# Proteins of Arabidopsis thaliana seedlings after 12 h of light versus dark-grown seedlings

Three-day-old etiolated Arabidopsis thaliana Col-0 seedlings were transferred to continuous white light for 12 hours and compared with seedlings harvested in darkness. Whole seedlings were analysed by label-free mass spectrometry. At this stage the prolamellar bodies of etioplasts are being dismantled and the first thylakoid membranes are assembling.

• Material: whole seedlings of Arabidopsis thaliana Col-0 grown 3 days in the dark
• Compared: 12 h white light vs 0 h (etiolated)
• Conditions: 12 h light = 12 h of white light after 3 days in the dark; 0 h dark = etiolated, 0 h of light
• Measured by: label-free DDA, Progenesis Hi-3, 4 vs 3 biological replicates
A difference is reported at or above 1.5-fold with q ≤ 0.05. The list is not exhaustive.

Of 5025 proteins compared, 116 were higher and 30 lower in “12 h light” than in “0 h dark”.

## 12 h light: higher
• UGLYAH ((S)-ureidoglycine aminohydrolase) [20-fold, 4/4 agree]
• AT1G15820.1 [20-fold, 4/4 agree]
• LHCB1.3 (Chlorophyll a-b binding protein 1, chloroplastic) [7.8-fold, 4/4 agree]
• LHCB5 (Chlorophyll a-b binding protein CP26, chloroplastic) [7.7-fold, 4/4 agree]
• psbA (Photosystem II protein D1) [7.3-fold, 4/4 agree]
• A3G2XYLT (Anthocyanidin 3-O-glucoside 2'''-O-xylosyltransferase) [7.2-fold, 4/4 agree]
• psaA (Photosystem I P700 chlorophyll a apoprotein A1) [6.2-fold, 4/4 agree]
• F3H (Naringenin,2-oxoglutarate 3-dioxygenase) [6-fold, 4/4 agree]
• FLS1 (Flavonol synthase/flavanone 3-hydroxylase) [5.7-fold, 4/4 agree]
• CHS (Chalcone synthase) [5.6-fold, 4/4 agree]
• At4g24130 ((thale cress) hypothetical protein) [5.5-fold, 4/4 agree]
• psbL (Photosystem II reaction center protein L) [5.3-fold, 4/4 agree]
• KAI2 (Probable esterase KAI2) [4.6-fold, 4/4 agree]
• ELIP2 (Early light-induced protein 2, chloroplastic) [4.4-fold, 4/4 agree]
• UGT71B1 (UDP-glycosyltransferase 71B1) [4.2-fold, 4/4 agree]
• UGT84A1/UGT84A3 (UDP-glycosyltransferase 84A1) [4.1-fold, 4/4 agree]
• At1g13930 (Nodulin-related protein 2) [4-fold, 4/4 agree]
• XTH31 (Xyloglucan endotransglucosylase/hydrolase protein 31) [3.9-fold, 4/4 agree]
• HEMA1/HEMA3 (Glutamyl-tRNA reductase 1, chloroplastic) [3.7-fold, 4/4 agree]
• PSAF (Photosystem I reaction center subunit III, chloroplastic) [3.6-fold, 4/4 agree]
• KAT5 (3-ketoacyl-CoA thiolase 5, peroxisomal) [3.3-fold, 4/4 agree]
• RCA (Ribulose bisphosphate carboxylase/oxygenase activase, chloroplastic) [3.3-fold, 4/4 agree]
• CP12-2 (Calvin cycle protein CP12-2, chloroplastic) [3.2-fold, 4/4 agree]
• LHCB2.2/LHCB2.1/LHCB2.4 (Chlorophyll a-b binding protein 2.2, chloroplastic) [3.1-fold, 4/4 agree]
• PSBQ2 (Oxygen-evolving enhancer protein 3-2, chloroplastic) [3.1-fold, 4/4 agree]
• CEP3 (KDEL-tailed cysteine endopeptidase CEP3) [3.1-fold, 4/4 agree]
• RBCS-1B (Ribulose bisphosphate carboxylase small subunit 1B, chloroplastic) [3-fold, 4/4 agree]
• AT2G23670.1 [3-fold, 4/4 agree]
• PSBO1 (Oxygen-evolving enhancer protein 1-1, chloroplastic) [2.9-fold, 4/4 agree]
• PSBR (Photosystem II 10 kDa polypeptide, chloroplastic) [2.8-fold, 4/4 agree]
• psaD1 (Photosystem I reaction center subunit II-1, chloroplastic) [2.8-fold, 4/4 agree]
• PSBO2 (Oxygen-evolving enhancer protein 1-2, chloroplastic) [2.8-fold, 4/4 agree]
• psbB (Photosystem II CP47 reaction center protein) [2.7-fold, 4/4 agree]
• HOL1 (Thiocyanate methyltransferase 1) [2.7-fold, 4/4 agree]
• CHI3 (Probable chalcone--flavanone isomerase 3) [2.5-fold, 4/4 agree]
• CHLM (Magnesium protoporphyrin IX methyltransferase, chloroplastic) [2.5-fold, 4/4 agree]
• CP1 (Calcium-binding protein CP1) [2.5-fold, 4/4 agree]
• RBCS-1A (Ribulose bisphosphate carboxylase small subunit 1A, chloroplastic) [2.5-fold, 4/4 agree]
• RPL4 (Large ribosomal subunit protein uL4c) [2.5-fold, 4/4 agree]
• PSBP1 (Oxygen-evolving enhancer protein 2-1, chloroplastic) [2.5-fold, 4/4 agree]
• ABCI21 (ABC transporter I family member 21) [2.4-fold, 4/4 agree]
• XTH7 (Probable xyloglucan endotransglucosylase/hydrolase protein 7) [2.4-fold, 4/4 agree]
• GSL-OH (Probable 2-oxoacid dependent dioxygenase) [2.4-fold, 4/4 agree]
• SVR3 (Putative elongation factor TypA-like SVR3, chloroplastic) [2.4-fold, 4/4 agree]
• CPEFG (Elongation factor G, chloroplastic) [2.4-fold, 4/4 agree]
• rbcL (Ribulose bisphosphate carboxylase large chain) [2.4-fold, 4/4 agree]
• BCA1 (Beta carbonic anhydrase 1, chloroplastic) [2.3-fold, 4/4 agree]
• NEET (CDGSH iron-sulfur domain-containing protein NEET) [2.3-fold, 4/4 agree]
• LHCB4.2 (Chlorophyll a-b binding protein CP29.2, chloroplastic) [2.3-fold, 4/4 agree]
• FTSH2 (ATP-dependent zinc metalloprotease FTSH 2, chloroplastic) [2.3-fold, 4/4 agree]
• CSP41B (Chloroplast stem-loop binding protein of 41 kDa b, chloroplastic) [2.3-fold, 4/4 agree]
• PSAE1 (Photosystem I reaction center subunit IV A, chloroplastic) [2.3-fold, 4/4 agree]
• LHCA3 (Photosystem I chlorophyll a/b-binding protein 3-1, chloroplastic) [2.3-fold, 4/4 agree]
• psbD (Photosystem II D2 protein) [2.2-fold, 4/4 agree]
• At1g06690 (Uncharacterized oxidoreductase At1g06690, chloroplastic) [2.2-fold, 4/4 agree]
• petC (Cytochrome b6-f complex iron-sulfur subunit, chloroplastic) [2.2-fold, 4/4 agree]
• PTAC16 (Protein PLASTID TRANSCRIPTIONALLY ACTIVE 16, chloroplastic) [2.2-fold, 4/4 agree]
• AGT1 (Serine--glyoxylate aminotransferase) [2.1-fold, 4/4 agree]
• CP31A (31 kDa ribonucleoprotein, chloroplastic) [2.1-fold, 4/4 agree]
• ECT3 (YTH domain-containing protein ECT3) [2.1-fold, 4/4 agree]
• atpA (ATP synthase subunit alpha, chloroplastic) [2-fold, 4/4 agree]
• RPS6 (Small ribosomal subunit protein bS6c) [2-fold, 4/4 agree]
• GLUTRBP (Glutamyl-tRNA reductase-binding protein, chloroplastic) [2-fold, 4/4 agree]
• GAPA1 (Glyceraldehyde-3-phosphate dehydrogenase GAPA1, chloroplastic) [2-fold, 4/4 agree]
• atpB (ATP synthase subunit beta, chloroplastic) [2-fold, 4/4 agree]
• OVA4 (Tryptophan--tRNA ligase, chloroplastic/mitochondrial) [2-fold, 4/4 agree]
• psbH (Photosystem II reaction center protein H) [2-fold, 4/4 agree]
• ndhM (NAD(P)H-quinone oxidoreductase subunit M, chloroplastic) [2-fold, 4/4 agree]
• FBA1 (Fructose-bisphosphate aldolase 1, chloroplastic) [2-fold, 4/4 agree]
• DJA6 (Chaperone protein dnaJ A6, chloroplastic) [2-fold, 4/4 agree]
• FLA15 (Fasciclin-like arabinogalactan protein 15) [2-fold, 4/4 agree]
• BCA2 (Beta carbonic anhydrase 2, chloroplastic) [1.9-fold, 4/4 agree]
• GAPA2 (Glyceraldehyde-3-phosphate dehydrogenase GAPA2, chloroplastic) [1.9-fold, 4/4 agree]
• MENB (1,4-dihydroxy-2-naphthoyl-CoA synthase, peroxisomal) [1.9-fold, 4/4 agree]
• CHLI2 (Magnesium-chelatase subunit ChlI-2, chloroplastic) [1.9-fold, 4/4 agree]
• At3g55800 (Sedoheptulose-1,7-bisphosphatase, chloroplastic) [1.9-fold, 4/4 agree]
• PSBS (Photosystem II 22 kDa protein, chloroplastic) [1.9-fold, 4/4 agree]
• FTSH5 (ATP-dependent zinc metalloprotease FTSH 5, chloroplastic) [1.9-fold, 4/4 agree]
• TUFA (Elongation factor Tu, chloroplastic) [1.8-fold, 4/4 agree]
• FBA2 (Fructose-bisphosphate aldolase 2, chloroplastic) [1.8-fold, 4/4 agree]
• RH3 (DEAD-box ATP-dependent RNA helicase 3, chloroplastic) [1.8-fold, 4/4 agree]
• REC2 (Protein REDUCED CHLOROPLAST COVERAGE 2) [1.8-fold, 4/4 agree]
• THF1 (Protein THYLAKOID FORMATION 1, chloroplastic) [1.8-fold, 4/4 agree]
• GAPB (Glyceraldehyde-3-phosphate dehydrogenase GAPB, chloroplastic) [1.7-fold, 4/4 agree]
• CHI1 (Chalcone--flavanone isomerase 1) [1.7-fold, 4/4 agree]
• psbE (Cytochrome b559 subunit alpha) [1.7-fold, 4/4 agree]
• PSAE2 (Photosystem I reaction center subunit IV B, chloroplastic) [1.7-fold, 4/4 agree]
• AT2G37970.1 [1.7-fold, 4/4 agree]
• P5CSB (Delta-1-pyrroline-5-carboxylate synthase B) [1.6-fold, 4/4 agree]
• PER22 (Peroxidase 22) [1.6-fold, 4/4 agree]
• At3g02730 (Thioredoxin F1, chloroplastic) [1.6-fold, 4/4 agree]
• At5g24490 (30S ribosomal protein) [1.6-fold, 4/4 agree]
• PAL1 (Phenylalanine ammonia-lyase 1) [1.6-fold, 4/4 agree]
• FKBP19 (Peptidyl-prolyl cis-trans isomerase FKBP19, chloroplastic) [1.6-fold, 4/4 agree]
• PDX11 (Pyridoxal 5'-phosphate synthase subunit PDX1.1) [1.6-fold, 4/4 agree]
• FLA16 (Fasciclin-like arabinogalactan protein 16) [1.6-fold, 4/4 agree]
• PSB27-1 (Photosystem II repair protein PSB27-H1, chloroplastic) [1.6-fold, 4/4 agree]
• ENODL2 (Early nodulin-like protein 2) [1.6-fold, 4/4 agree]
• At3g47070 (Uncharacterized protein At3g47070) [1.6-fold, 4/4 agree]
• JAL22 (Jacalin-related lectin 22) [1.6-fold, 4/4 agree]
• TKL-1 (Transketolase-1, chloroplastic) [1.6-fold, 4/4 agree]
• AT5G36700.1 [1.6-fold, 4/4 agree]
• GGPPS1/At3g14510/At3g32040 (Heterodimeric geranylgeranyl pyrophosphate synthase large subunit 1, chloroplastic) [1.6-fold, 4/4 agree]
• CXE5/CXE3 (Probable carboxylesterase 5) [1.6-fold, 4/4 agree]
• At3g26450 (Major latex protein, putative) [1.6-fold, 4/4 agree]
• CPN60B2 (Chaperonin 60 subunit beta 2, chloroplastic) [1.5-fold, 4/4 agree]
• CPN60B1 (Chaperonin 60 subunit beta 1, chloroplastic) [1.5-fold, 4/4 agree]
• PGK1 (Phosphoglycerate kinase 1, chloroplastic) [1.5-fold, 4/4 agree]
• GLO2 (Glycolate oxidase 2) [1.5-fold, 4/4 agree]
• NIR1 (Ferredoxin--nitrite reductase, chloroplastic) [1.5-fold, 4/4 agree]
• NIT1 (Nitrilase 1) [1.5-fold, 4/4 agree]
• rps5 (Small ribosomal subunit protein uS5c) [1.5-fold, 4/4 agree]
• RPL11 (Large ribosomal subunit protein uL11c) [1.5-fold, 4/4 agree]
• SDHAF2 (Succinate dehydrogenase assembly factor 2, mitochondrial) [1.5-fold, 4/4 agree]
• MLP423 (MLP-like protein 423) [1.5-fold, 4/4 agree]
• PSBQ1 (Oxygen-evolving enhancer protein 3-1, chloroplastic) [1.5-fold, 4/4 agree]

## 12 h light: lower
• PORA (Protochlorophyllide reductase A, chloroplastic) [17-fold, 4/4 agree]
• DRM1 (Dormancy-associated protein 1) [14-fold, 4/4 agree]
• CRY2 (Cryptochrome-2) [13-fold, 4/4 agree]
• MSRB9 (Peptide methionine sulfoxide reductase B9) [7.1-fold, 4/4 agree]
• At5g44440 (Berberine bridge enzyme-like 28) [6-fold, 4/4 agree]
• SOT18 (Cytosolic sulfotransferase 18) [5.4-fold, 3/3 agree]
• ERD15 (Protein EARLY RESPONSIVE TO DEHYDRATION 15) [4.2-fold, 4/4 agree]
• NPF6.3 (Protein NRT1/ PTR FAMILY 6.3) [3.9-fold, 4/4 agree]
• FAR1 (Fatty acyl-CoA reductase 1) [3.2-fold, 4/4 agree]
• MIOX2 (Inositol oxygenase 2) [3.2-fold, 4/4 agree]
• PORB (Protochlorophyllide reductase B, chloroplastic) [2.9-fold, 4/4 agree]
• At5g13260 (Coiled-coil domain-containing protein SCD2) [2.6-fold, 4/4 agree]
• DRT100 (DNA damage-repair/toleration protein DRT100) [2.5-fold, 4/4 agree]
• At1g64390 (Endoglucanase 6) [2.4-fold, 4/4 agree]
• GDPD2 (Glycerophosphodiester phosphodiesterase GDPD2) [2.2-fold, 4/4 agree]
• MGL (Methionine gamma-lyase) [2.2-fold, 4/4 agree]
• GRP3S (Glycine-rich protein 3 short isoform) [2.1-fold, 4/4 agree]
• MEE14 (CCG-binding protein 1) [2.1-fold, 4/4 agree]
• At5g45670 (GDSL esterase/lipase At5g45670) [2.1-fold, 4/4 agree]
• PHOT1 (Phototropin-1) [1.9-fold, 4/4 agree]
• PMEI7 (Pectinesterase inhibitor 7) [1.9-fold, 4/4 agree]
• LEA29 (Late embryogenesis abundant protein 29) [1.9-fold, 4/4 agree]
• SMP1 (SEED MATURATION PROTEIN 1) [1.8-fold, 4/4 agree]
• At3g04830 (ER membrane protein complex subunit 2) [1.8-fold, 4/4 agree]
• RH47 (DEAD-box ATP-dependent RNA helicase 47, mitochondrial) [1.7-fold, 4/4 agree]
• XTH17 (Probable xyloglucan endotransglucosylase/hydrolase protein 17) [1.7-fold, 4/4 agree]
• NAGLU (Alpha-N-acetylglucosaminidase) [1.7-fold, 4/4 agree]
• XTH18 (Probable xyloglucan endotransglucosylase/hydrolase protein 18) [1.6-fold, 4/4 agree]
• At4g18970 (GDSL esterase/lipase At4g18970) [1.6-fold, 4/4 agree]
• UGD4 (UDP-glucose 6-dehydrogenase 4) [1.5-fold, 4/4 agree]

Photosystem reaction-centre proteins such as D1 and PsaA, light-harvesting proteins and flavonoid and anthocyanin enzymes (chalcone synthase, F3H, FLS1, an anthocyanidin xylosyltransferase) rise. Both protochlorophyllide oxidoreductases, PORA and to a lesser degree PORB, decrease, as does the blue-light receptor phototropin-1.